## Sus scrofa fibrillin-2 (XP_020940379.1)

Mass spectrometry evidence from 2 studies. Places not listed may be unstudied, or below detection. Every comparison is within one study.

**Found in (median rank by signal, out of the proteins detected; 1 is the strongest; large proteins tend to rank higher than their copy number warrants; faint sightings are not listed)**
- skeletal muscle (thigh): no. 450 of 1700 (1 study)
- skeletal muscle (upper arm): no. 480 of 1600 (1 study)
- skeletal muscle: no. 800 of 1400 (1 study)